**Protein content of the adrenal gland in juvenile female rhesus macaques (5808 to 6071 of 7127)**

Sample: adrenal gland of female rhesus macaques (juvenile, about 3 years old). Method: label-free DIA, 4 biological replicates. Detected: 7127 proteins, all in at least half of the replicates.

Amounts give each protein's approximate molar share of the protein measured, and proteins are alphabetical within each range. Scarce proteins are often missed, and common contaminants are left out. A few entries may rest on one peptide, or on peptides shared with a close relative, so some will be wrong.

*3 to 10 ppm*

| gene or accession | accession | protein |
| --- | --- | --- |
| A0A1D5Q241 | A0A1D5Q241 |  |
| A0A1D5Q4R0 | A0A1D5Q4R0 |  |
| A0A1D5Q4T1 | A0A1D5Q4T1 |  |
| A0A1D5Q8Q4 | A0A1D5Q8Q4 |  |
| A0A1D5Q9D7 | A0A1D5Q9D7 |  |
| A0A1D5Q9D8 | A0A1D5Q9D8 |  |
| A0A1D5Q9H8 | A0A1D5Q9H8 |  |
| A0A1D5QA04 | A0A1D5QA04 |  |
| A0A1D5QB24 | A0A1D5QB24 |  |
| A0A1D5QD62 | A0A1D5QD62 |  |
| A0A1D5QF54 | A0A1D5QF54 |  |
| A0A1D5QHR8 | A0A1D5QHR8 |  |
| A0A1D5QIF2 | A0A1D5QIF2 |  |
| A0A1D5QJC4 | A0A1D5QJC4 |  |
| A0A1D5QJZ0 | A0A1D5QJZ0 |  |
| A0A1D5QK27 | A0A1D5QK27 |  |
| A0A1D5QM15 | A0A1D5QM15 |  |
| A0A1D5QM52 | A0A1D5QM52 |  |
| A0A1D5QSP3 | A0A1D5QSP3 |  |
| A0A1D5QT69 | A0A1D5QT69 |  |
| A0A1D5R525 | A0A1D5R525 |  |
| A0A1D5R6R6 | A0A1D5R6R6 |  |
| A0A1D5R6W1 | A0A1D5R6W1 |  |
| A0A1D5R789 | A0A1D5R789 |  |
| A0A1D5R9T0 | A0A1D5R9T0 |  |
| A0A1D5RCQ5 | A0A1D5RCQ5 | Ig-like domain-containing protein |
| A0A1D5RDI2 | A0A1D5RDI2 |  |
| A0A1D5RG25 | A0A1D5RG25 |  |
| A0A1D5RGF6 | A0A1D5RGF6 |  |
| A0A1D5RID5 | A0A1D5RID5 |  |
| A0A1D5RJS4 | A0A1D5RJS4 |  |
| A0A1D5RKV8 | A0A1D5RKV8 |  |
| A0N065 | A0N065 | Coagulation factor X |
| ADCK1 | A0A1D5RB81 | AarF domain-containing protein kinase 1 |
| ADPRH | F6REF0 | ADP-ribosylhydrolase ARH1 |
| AGK | G7MMQ1 | Acylglycerol kinase, mitochondrial |
| AGPAT4 | G7MR08 | 1-acyl-sn-glycerol-3-phosphate acyltransferase delta |
| AKTIP | A0A1D5QUZ4 | AKT-interacting protein |
| ALG1 | H9F3E9 | Chitobiosyldiphosphodolichol beta-mannosyltransferase |
| ALKBH4 | F7GYC6 | AlkB homolog 4, lysine demethylase |
| AP5M1 | F7HK39 | AP-5 complex subunit mu-1 |
| ARHGEF37 | F6U2Y2 | Rho guanine nucleotide exchange factor 37 |
| ASAP1 | A0A1D5Q4B3 | ArfGAP with SH3 domain, ankyrin repeat and PH domain 1 |
| ATG2B | F6PWT8 | Autophagy related 2B |
| ATP2A3 | F7DWX6 | Calcium-transporting ATPase |
| ATRX | F6ZEI1 | Transcriptional regulator ATRX |
| BAG5 | F6PND4 | BAG family molecular chaperone regulator 5 |
| BCAP29 | A0A1D5QLW2 | tRNA-dihydrouridine(20a/20b) synthase [NAD(P)+]-like |
| BCL10 | F6TY58 | B-cell lymphoma/leukemia 10 |
| BRMS1L | F7B4M6 | BRMS1 like transcriptional repressor |
| C1QB | G7MHG1 | Complement C1q B chain |
| CALHM2 | F7EXA2 | Calcium homeostasis modulator family member 2 |
| CBX7 | A0A1D5Q2Y5 | Chromobox 7 |
| CCDC88A | F6VNU1 | Coiled-coil domain containing 88A |
| CCDC97 | G7NLI9 | Coiled-coil domain containing 97 |
| CD82 | G7NDI8 | Tetraspanin |
| CERS6 | F7CYG3 | Ceramide synthase 6 |
| CHD2 | G7MW02 | Chromodomain helicase DNA binding protein 2 |
| CNNM2 | F6RSX4 | Metal transporter |
| COL4A4 | F6XE65 | Collagen type IV alpha 4 chain |
| COL5A1 | A0A1D5QCT7 | Collagen type V alpha 1 chain |
| CPEB4 | A0A1D5R7M6 | Cytoplasmic polyadenylation element binding protein 4 |
| CUEDC1 | F7HHI1 | CUE domain containing 1 |
| CYP7B1 | F7GUB0 | 25/26-hydroxycholesterol 7alpha-hydroxylase |
| DEPDC5 | F7E375 | GATOR1 complex protein DEPDC5 |
| DERPC | F7GLN6 | DERPC proline and glycine rich nuclear protein |
| DGKE | G7NHQ2 | Diacylglycerol kinase |
| DHX16 | Q5TM65 | Pre-mRNA-splicing factor ATP-dependent RNA helicase DHX16 |
| DIPK2A | F7HNR0 | Divergent protein kinase domain 2A |
| DNAH6 | F6T7U1 | Dynein axonemal heavy chain 6 |
| DNTTIP2 | F7H033 | Deoxynucleotidyltransferase terminal interacting protein 2 |
| DO | B2ZA71 | NAD(P)(+)--arginine ADP-ribosyltransferase |
| DTNBP1 | H9G0J9 | Dysbindin isoform a |
| DUOX1 | F7DQZ5 | NAD(P)H oxidase (H2O2-forming) |
| DVL1 | A0A1D5Q3D6 | Dishevelled segment polarity protein 1 |
| E2F4 | F6RFJ1 | E2F transcription factor 4 |
| EEPD1 | F7G8W8 | Endonuclease/exonuclease/phosphatase family domain-containing protein 1 |
| EFHA2 | H9F5S0 | EF-hand domain-containing family member A2 |
| EGK_01019 | F7EUN9 | G-protein coupled receptors family 1 profile domain-containing protein |
| EGK_01679 | G7MEM2 | Integrator complex subunit 7 |
| EGK_03533 | G7N6Q5 | Glucoside xylosyltransferase 1 |
| EGK_03838 | G7N7G0 | Methionine--tRNA ligase, cytoplasmic |
| EGK_06490 | G7NDX5 | Lymphatic vessel endothelial hyaluronic acid receptor 1 |
| EGK_07243 | G7NFG2 | Ribosomal RNA-processing protein 14/surfeit locus protein 6 C-terminal domain-containing protein |
| EGK_07630 | G7NFP2 | Activating signal cointegrator 1 complex subunit 3 |
| EGK_09083 | G7NH89 | Amino acid transporter transmembrane domain-containing protein |
| EGK_11361 | G7MKK1 | Poly [ADP-ribose] polymerase |
| EGK_11500 | G7MKX2 | TATA element modulatory factor 1 TATA binding domain-containing protein |
| EGK_12345 | G7NQS4 | Telomere length regulation protein TEL2 homolog |
| EGK_12346 | G7NQS5 | Intraflagellar transport protein 140 homolog |
| EGK_13094 | G7NPH2 | L-type amino acid transporter 1 |
| EGK_14339 | G7MNG0 | Amine oxidase |
| EGK_14782 | G7MRQ1 | Ral guanine nucleotide dissociation stimulator-like 2 |
| EGK_15149 | G7MPW1 | Probable arginine--tRNA ligase, mitochondrial |
| EGK_15285 | G7MQ74 | Protein LTV1 homolog |
| EGK_18289 | G7MYA9 | Protein farnesyltransferase subunit beta |
| EGK_18602 | G7MWJ0 | FHA domain-containing protein |
| EGK_19345 | G7N097 | Protein scribble homolog |
| EGK_20087 | G7N167 | Protein FAM160B1 |
| EGK_20902 | G7NRC5 | Cohesin subunit SA |
| EGK_21107 | G7NSL9 | FAM50A/XAP5 C-terminal domain-containing protein |
| EHBP1 | F6VU81 | EH domain binding protein 1 |
| EIF4E2 | A0A1D5QT31 | Eukaryotic translation initiation factor 4E type 2 |
| EML6 | F6UZU8 | EMAP like 6 |
| EPHB4 | A0A1D5R737 | Ephrin type-B receptor 4 |
| EPM2A | A0A1D5QSJ5 | EPM2A glucan phosphatase, laforin |
| ERN1 | F6WBI3 | Serine/threonine-protein kinase/endoribonuclease IRE1 |
| EXOSC7 | F6T0A2 | Exosome component 7 |
| F6Q8F4 | F6Q8F4 |  |
| F6QYP0 | F6QYP0 |  |
| F6QYY5 | F6QYY5 |  |
| F6SD50 | F6SD50 |  |
| F6ST84 | F6ST84 |  |
| F6VE23 | F6VE23 |  |
| F6VTI3 | F6VTI3 |  |
| F6WGX8 | F6WGX8 |  |
| F6Z131 | F6Z131 |  |
| F7A6C9 | F7A6C9 |  |
| F7ASL5 | F7ASL5 |  |
| F7DB05 | F7DB05 |  |
| F7DF08 | F7DF08 |  |
| F7DZI0 | F7DZI0 |  |
| F7DZP0 | F7DZP0 |  |
| F7E6W4 | F7E6W4 |  |
| F7ERK5 | F7ERK5 |  |
| F7F708 | F7F708 |  |
| F7GYP6 | F7GYP6 |  |
| FAM171A1 | F6QFN7 | Family with sequence similarity 171 member A1 |
| FBLN2 | F6UHI1 | Fibulin-2 |
| FBXL8 | F6WWI3 | F-box/LRR-repeat protein 8 |
| FEN1 | F7H3Z6 | Flap endonuclease 1 |
| FER | F7GUD3 | Tyrosine-protein kinase |
| FGD4 | A0A1D5R445 | FYVE, RhoGEF and PH domain containing 4 |
| FYCO1 | H9FZR8 | FYVE and coiled-coil domain-containing protein 1 |
| G7MXQ7 | G7MXQ7 |  |
| GALNT11 | F6V8F5 | Polypeptide N-acetylgalactosaminyltransferase |
| GANC | F7G954 | Glucosidase alpha, neutral C |
| GAS6 | H9F6B9 | Growth arrest-specific protein 6 |
| GLS2 | A0A1D5R0A7 | glutaminase |
| GNPNAT1 | F7BLF8 | Glucosamine 6-phosphate N-acetyltransferase |
| GPN1 | A0A1D5R4K8 | GPN-loop GTPase |
| GPN3 | A0A1D5QQK9 | GPN-loop GTPase 3 |
| GTF2F1 | A0A1D5R7P4 | Transcription initiation factor IIF subunit alpha |
| HEATR5A | F7D6Y3 | HEAT repeat-containing protein 5A |
| HEATR5B | A0A1D5REU2 | HEAT repeat-containing protein 5B |
| HIP1R | F6VW84 | Huntingtin-interacting protein 1-related protein |
| HMCN2 | A0A1D5RK05 | Hemicentin-2 |
| IFI44L | F7G1H1 | Interferon-induced protein 44-like |
| IGFBP5 | F6YKJ0 | Insulin-like growth factor-binding protein 5 |
| IMP4 | F6ZZ93 | IMP U3 small nucleolar ribonucleoprotein 4 |
| INF2 | F6W4E9 | Inverted formin-2 |
| INPPL1 | H9F5V6 | Phosphatidylinositol 3,4,5-trisphosphate 5-phosphatase 2 |
| IRS1 | A0A1D5QB09 | Insulin receptor substrate 1 |
| KCNA4 | F6QDP8 | Potassium voltage-gated channel subfamily A member 4 |
| KIAA0415 | H9G2M1 | Adaptor related protein complex 5 subunit zeta 1 |
| KIAA1109 | H9G0L4 | Fragile site-associated protein |
| KIAA1191 | A0A1D5QAK4 | Putative monooxygenase p33MONOX |
| LCAT | G7NQ76 | Phosphatidylcholine-sterol acyltransferase |
| LOC100427967 | A0A1D5R3Y0 | Galectin |
| LOC698056 | F7B9G5 | DDB1- and CUL4-associated factor 13 |
| LRP10 | F7GLB7 | Low-density lipoprotein receptor-related protein 10 |
| LRRC41 | A0A1D5RAR6 | Leucine-rich repeat-containing protein 41 |
| LRRC8C | F7HLE0 | Volume-regulated anion channel subunit LRRC8C |
| LSM14B | F7CDK2 | LSM family member 14B |
| LY6H | A0A1D5RE30 | Lymphocyte antigen 6H |
| MADD | F6T6D0 | MAP kinase-activating death domain protein |
| MAP3K7 | F7GDY4 | Mitogen-activated protein kinase kinase kinase 7 |
| MCUR1 | F6Y5J0 | Mitochondrial calcium uniporter regulator 1 |
| MEGF8 | A0A1D5Q4R5 | Multiple epidermal growth factor-like domains protein 8 |
| METAP1D | G7N8B1 | Methionine aminopeptidase |
| MINK1 | F6PPJ2 | non-specific serine/threonine protein kinase |
| MRTO4 | F7HJV5 | Ribosome assembly factor mrt4 |
| MTCL2 | A0A1D5QW61 | Microtubule crosslinking factor 2 |
| MTMR12 | F7HMK6 | Myotubularin-related protein 12 |
| MX2 | A1E2I5 | Interferon-induced GTP-binding protein Mx2 |
| MYCBP2 | A0A1D5R2D2 | RCR-type E3 ubiquitin transferase |
| NAB1 | F7AIE9 | NGFI-A binding protein 1 |
| NACAD | A0A1D5QZG9 | NAC alpha domain containing |
| NFAT5 | F7DZJ9 | Nuclear factor of activated T-cells 5 |
| NIFK | G7NB31 | MKI67 FHA domain-interacting nucleolar phosphoprotein |
| NOL6 | F6X5T2 | Nucleolar protein 6 |
| NOP9 | F6TFH6 | NOP9 nucleolar protein |
| NR2C2AP | F7G516 | Nuclear receptor 2C2-associated protein |
| NRK | A0A1D5R9S3 | non-specific serine/threonine protein kinase |
| NRP2 | F7G9L5 | Neuropilin |
| NUDT15 | I0FT36 | Nucleotide triphosphate diphosphatase NUDT15 |
| OMA1 | F7GCG3 | Metalloendopeptidase OMA1, mitochondrial |
| PALD1 | F7E3N5 | Paladin |
| PCID2 | H9EUI7 | PCI domain-containing protein 2 |
| PDE8A | F7FU86 | Phosphodiesterase |
| PEX16 | F7DTL5 | Peroxisomal membrane protein PEX16 |
| PIGX | F7GVR7 | Phosphatidylinositol-glycan biosynthesis class X protein |
| PIP4K2A | F6TM02 | Phosphatidylinositol 5-phosphate 4-kinase type-2 alpha |
| PIP5K1C | A0A1D5RHG7 | Phosphatidylinositol-4-phosphate 5-kinase type 1 gamma |
| PLEKHB2 | H9Z1H9 | Pleckstrin homology domain containing B2 |
| PLIN1 | F7F3E9 | Perilipin |
| POLR3A | G7N235 | DNA-directed RNA polymerase subunit |
| POMT2 | F6QLM4 | Dolichyl-phosphate-mannose--protein mannosyltransferase |
| PPFIBP2 | F7ARI0 | PPFIA binding protein 2 |
| PSMG1 | F6TGK5 | Proteasome assembly chaperone 1 |
| PTPN3 | F7D361 | Tyrosine-protein phosphatase non-receptor type |
| PTPRCAP | A0A1D5RKT3 | Protein tyrosine phosphatase receptor type C associated protein |
| PTRH1 | F7FKW9 | peptidyl-tRNA hydrolase |
| RAB31 | F6U587 | RAB31, member RAS onco family |
| RASAL1 | F7DE58 | RAS protein activator like 1 |
| RBM27 | A0A1D5QID4 | RNA-binding protein 27 |
| RGP1 | F7GRM3 | RGP1 homolog, RAB6A GEF complex partner 1 |
| RIPOR1 | A0A1D5QNY0 | Rho family-interacting cell polarization regulator 1 |
| RNASE3 | H9YUW6 | Eosinophil cationic protein |
| RNF13 | H9ELX5 | E3 ubiquitin-protein ligase RNF13 |
| RRP15 | F6ZJY2 | RRP15-like protein |
| RUNDC3A | F6RZ73 | RUN domain-containing protein 3A |
| RWDD3 | H9FQC9 | RWD domain containing 3 |
| SARAF | F7BVH6 | Store-operated calcium entry-associated regulatory factor |
| SBF1 | F7EE40 | SET binding factor 1 |
| SBF2 | F7HJS9 | SET binding factor 2 |
| SGSM1 | A0A1D5Q1A2 | Small G protein signaling modulator 1 |
| SHFL | F7FBR3 | Shiftless antiviral inhibitor of ribosomal frameshifting |
| SIGLEC1 | F7HP33 | Sialoadhesin |
| SLC16A1 | F7HQX2 | Monocarboxylate transporter 1 |
| SLC25A15 | G7NK04 | Mitochondrial ornithine transporter 1 |
| SLC30A6 | F6Y3I0 | Solute carrier family 30 member 6 |
| SMARCD1 | F7HTX9 | SWI/SNF related, matrix associated, actin dependent regulator of chromatin, subfamily d, member 1 |
| SMARCD3 | F7H1V3 | SWI/SNF related, matrix associated, actin dependent regulator of chromatin, subfamily d, member 3 |
| SNX24 | F7BC41 | Sorting nexin-24 |
| SOS1 | F6SW16 | SOS Ras/Rac guanine nucleotide exchange factor 1 |
| SPARCL1 | F6R2E7 | SPARC-like protein 1 |
| SPG11 | A0A1D5R0E1 | SPG11 vesicle trafficking associated, spatacsin |
| SS18 | A0A1D5R9F8 | Protein SSXT isoform 1 |
| STAMBPL1 | F7EC45 | AMSH-like protease |
| STON1 | A0A1D5R6P6 | Stonin-1 |
| SULT1E1 | F6RUQ2 | Sulfotransferase |
| TAF10 | H9FBY2 | Transcription initiation factor TFIID subunit 10 |
| TAOK2 | F6UD15 | Serine/threonine-protein kinase TAO2 |
| TBC1D22A | A0A1D5QKI7 | TBC1 domain family member 22A |
| TBCEL | F7HAJ3 | Tubulin-specific chaperone cofactor E-like protein |
| THSD4 | F7B0D8 | Thrombospondin type-1 domain-containing protein 4 |
| TMEM160 | F7FWB6 | Transmembrane protein 160 |
| TMEM165 | F6TZV2 | GDT1 family protein |
| TMEM35A | G7NSG4 | Novel acetylcholine receptor chaperone |
| TNFAIP2 | F7DZ56 | Tumor necrosis factor alpha-induced protein 2 |
| TRAPPC2 | F6Z6G0 | Trafficking protein particle complex subunit 2 |
| TRIM24 | F6VVE4 | RING-type E3 ubiquitin transferase |
| TRIM4 | A0A1D5QX36 | RING-type E3 ubiquitin transferase |
| TTBK2 | F6TG88 | Tau tubulin kinase 2 |
| TTC13 | F6TL87 | Tetratricopeptide repeat domain 13 |
| TTC39C | A0A1D5R7K8 | Tetratricopeptide repeat domain 39C |
| UCP1 | Q9N1E0 | Uncoupling protein 1 |
| UNC13D | F7H074 | Protein unc-13 homolog D |
| USP10 | F6WWU4 | Kelch-like protein 36 |
| WDR12 | G7N8P8 | Ribosome biogenesis protein WDR12 |
| WDR55 | H9F792 | WD repeat-containing protein 55 |
| WDR75 | F7FX33 | WD repeat-containing protein 75 |
| WDTC1 | F6SM88 | WD and tetratricopeptide repeats protein 1 |
| WWOX | F6S5M5 | WW domain-containing oxidoreductase |
| YIF1B | F6XG22 | Protein YIF1 |
| ZC3H13 | A0A1D5Q486 | Zinc finger CCCH-type containing 13 |
| ZDHHC4 | F7DP22 | Palmitoyltransferase |
| ZEB2 | A0A1D5RJU9 | Zinc finger E-box-binding homeobox 2 |
| ZFYVE26 | F7C1Y0 | Zinc finger FYVE domain-containing protein 26 |
| ZHX3 | F6TKF2 | Zinc fingers and homeoboxes protein 3 |
| ZKSCAN1 | F6UAQ9 | Zinc finger protein with KRAB and SCAN domains 1 |
| ZNF148 | F6RGP6 | Zinc finger protein 148 |
| ZNF22 | F6VBL3 | Zinc finger protein 22 |